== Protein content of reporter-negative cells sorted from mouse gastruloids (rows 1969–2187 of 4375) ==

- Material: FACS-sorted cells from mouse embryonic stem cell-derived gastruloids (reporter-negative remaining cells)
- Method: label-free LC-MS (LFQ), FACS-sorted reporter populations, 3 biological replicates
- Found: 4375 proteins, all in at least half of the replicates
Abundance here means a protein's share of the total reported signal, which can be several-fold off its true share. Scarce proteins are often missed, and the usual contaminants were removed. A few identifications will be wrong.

- Dhcr24 | 46 ppm
- Rbm4 | 46 ppm
- Mlh1 | 46 ppm
- Cnpy2 | 46 ppm
- Fads1 | 46 ppm
- Zmym4 | 46 ppm
- Gja1 | 46 ppm
- Rbbp5 | 46 ppm
- Clasp2 | 46 ppm
- Chchd6 | 46 ppm
- Prune1 | 46 ppm
- Cdc27 | 46 ppm
- Mapk14 | 46 ppm
- Cdc123 | 45 ppm
- Trappc3 | 45 ppm
- Fbxo22 | 45 ppm
- Gnl1 | 45 ppm
- Arl1 | 45 ppm
- Med17 | 45 ppm
- Hbs1l | 45 ppm
- Sec24b | 45 ppm
- Sall2 | 45 ppm
- Cmpk1 | 45 ppm
- Dvl2 | 45 ppm
- Mrpl10 | 45 ppm
- Tsnax | 45 ppm
- Pmvk | 45 ppm
- Riox2 | 45 ppm
- Smarcb1 | 45 ppm
- Ubl5 | 45 ppm
- Jmjd6 | 45 ppm
- Zc3h18 | 44 ppm
- Incenp | 44 ppm
- Eny2 | 44 ppm
- Nudt2 | 44 ppm
- Zcchc3 | 44 ppm
- Fhl1 | 44 ppm
- Add3 | 44 ppm
- Smarcad1 | 44 ppm
- Pacsin2 | 44 ppm
- Rars2 | 44 ppm
- Dsp | 44 ppm
- Hacd3 | 44 ppm
- Fmr1 | 44 ppm
- Sptlc1 | 44 ppm
- Ssu72 | 44 ppm
- Mrpl43 | 44 ppm
- Gsk3b | 44 ppm
- Anxa5 | 44 ppm
- Ddx49 | 44 ppm
- Strn4 | 44 ppm
- Lancl1 | 44 ppm
- Polr1e | 44 ppm
- Ptpn6 | 44 ppm
- Pdhx | 44 ppm
- Fam169a | 44 ppm
- Dhx38 | 44 ppm
- Pcnt | 44 ppm
- Mrpl49 | 44 ppm
- Pkn2 | 44 ppm
- Tubgcp2 | 44 ppm
- Lsm14a | 44 ppm
- Snf8 | 44 ppm
- Zcchc8 | 43 ppm
- Trmt6 | 43 ppm
- Mogs | 43 ppm
- Atp13a1 | 43 ppm
- Gcat | 43 ppm
- Pex14 | 43 ppm
- Zmpste24 | 43 ppm
- Pus1 | 43 ppm
- Sccpdh | 43 ppm
- Asf1a | 43 ppm
- Orc4 | 43 ppm
- Dnajb1 | 43 ppm
- Uqcrq | 43 ppm
- Armc1 | 43 ppm
- Cisd2 | 43 ppm
- Mrpl1 | 43 ppm
- Pxdn | 43 ppm
- Dctpp1 | 43 ppm
- Agk | 42 ppm
- Spcs3 | 42 ppm
- Stx12 | 42 ppm
- Asph | 42 ppm
- Tmco1 | 42 ppm
- Arfgap2 | 42 ppm
- Nmt2 | 42 ppm
- Nubp2 | 42 ppm
- Tmx1 | 42 ppm
- Ndufa8 | 42 ppm
- Ezh2 | 42 ppm
- Actr1b | 42 ppm
- Imp4 | 42 ppm
- Mia3 | 42 ppm
- Dpysl3 | 42 ppm
- Gtf3c4 | 42 ppm
- Slx9 | 42 ppm
- Helz | 42 ppm
- Slc1a4 | 42 ppm
- Spats2 | 42 ppm
- Coro7 | 42 ppm
- Ermp1 | 42 ppm
- Pald1 | 42 ppm
- Rsu1 | 42 ppm
- Nudcd1 | 41 ppm
- Ada | 41 ppm
- Dnajc11 | 41 ppm
- Ehmt1 | 41 ppm
- Naa35 | 41 ppm
- Cox5b | 41 ppm
- Itga6 | 41 ppm
- Tma16 | 41 ppm
- Med4 | 41 ppm
- Ube2v1 | 41 ppm
- Thoc5 | 41 ppm
- Chd8 | 41 ppm
- Pigs | 41 ppm
- Ipo8 | 41 ppm
- Rexo4 | 41 ppm
- Nipbl | 41 ppm
- Wapl | 41 ppm
- Gk/Gk2 | 41 ppm
- Lsm12 | 40 ppm
- Pno1 | 40 ppm
- Tut4 | 40 ppm
- Mtx1 | 40 ppm
- Psrc1 | 40 ppm
- Crot | 40 ppm
- Ppme1 | 40 ppm
- Ythdf1 | 40 ppm
- Rabggta | 40 ppm
- Pdk3 | 40 ppm
- Ddx50 | 40 ppm
- Slc35a4 | 40 ppm
- Cyb5a | 40 ppm
- Zc3h14 | 40 ppm
- Golgb1 | 40 ppm
- Map2k4 | 40 ppm
- Snap23 | 40 ppm
- Mrpl11 | 40 ppm
- Gnl3l | 40 ppm
- Orc1 | 40 ppm
- Tbl2 | 40 ppm
- Lamb1 | 40 ppm
- Sri | 40 ppm
- Arhgef7 | 40 ppm
- Dcun1d1 | 40 ppm
- Ccnb1 | 40 ppm
- Synj2bp | 40 ppm
- Rnpep | 40 ppm
- Llgl1 | 40 ppm
- Rab9a | 40 ppm
- Vps26b | 40 ppm
- Mrps23 | 40 ppm
- Cdk9 | 40 ppm
- Scaf8 | 40 ppm
- Lsg1 | 40 ppm
- Gnas | 39 ppm
- Tom1 | 39 ppm
- Snrpc | 39 ppm
- Akap1 | 39 ppm
- Hmox1 | 39 ppm
- Ercc6l | 39 ppm
- Cpsf7 | 39 ppm
- Gfus | 39 ppm
- Slc4a7 | 39 ppm
- Pals2 | 39 ppm
- Scp2 | 39 ppm
- Ncbp2 | 39 ppm
- Bacc1 | 39 ppm
- Ap2s1 | 39 ppm
- Dcaf7 | 39 ppm
- Stub1 | 39 ppm
- M6pr | 39 ppm
- Sort1 | 39 ppm
- Lpcat3 | 39 ppm
- Cnot2 | 39 ppm
- Ccnh | 38 ppm
- Ahsa2 | 38 ppm
- Polr2g | 38 ppm
- Znf512 | 38 ppm
- Pole | 38 ppm
- Aldh16a1 | 38 ppm
- Gss | 38 ppm
- Sod2 | 38 ppm
- Colgalt1 | 38 ppm
- Shq1 | 38 ppm
- Rhot1 | 38 ppm
- Kpna6 | 38 ppm
- Prcp | 38 ppm
- Sbno1 | 38 ppm
- Pdlim1 | 38 ppm
- Mrpl9 | 38 ppm
- Smad2 | 38 ppm
- Tm9sf4 | 38 ppm
- Mrpl37 | 38 ppm
- Tmem11 | 38 ppm
- Cul7 | 38 ppm
- Orc5 | 38 ppm
- Htatsf1 | 38 ppm
- Trim25 | 38 ppm
- Mapk3 | 38 ppm
- Cald1 | 38 ppm
- Abcd3 | 38 ppm
- Qtrt1 | 38 ppm
- Ldb1 | 38 ppm
- Safb2 | 38 ppm
- Dynlrb1 | 38 ppm
- Pccb | 38 ppm
- Cox7c | 38 ppm
- Ncstn | 37 ppm
- Dnajb6 | 37 ppm
- Mrpl15 | 37 ppm
- Carnmt1 | 37 ppm
- Mrpl19 | 37 ppm
- Zc3h11a | 37 ppm
- Polr2d | 37 ppm
- Psmf1 | 37 ppm